**Xenopus tropicalis akr1a1 Aldo-keto reductase family 1 member A1**

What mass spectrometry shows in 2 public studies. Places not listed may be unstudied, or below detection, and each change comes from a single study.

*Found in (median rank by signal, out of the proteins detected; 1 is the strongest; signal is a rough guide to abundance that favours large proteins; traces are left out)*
- back skin — #260 of 2100 (1 study)
- toe tip — #500 of 2300 (1 study)
- toe tip with claw — #530 of 2100 (1 study)
- embryo — #530 of 1900 (1 study)

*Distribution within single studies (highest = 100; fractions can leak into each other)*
- back skin 100, toe tip 32, toe tip with claw 26

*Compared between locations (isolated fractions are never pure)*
- Xenopus tropicalis | clawless outer toe tips vs back skin | 2.3x lower (n=3)
- Xenopus tropicalis | clawed inner toe tips vs back skin | 3x lower (n=3)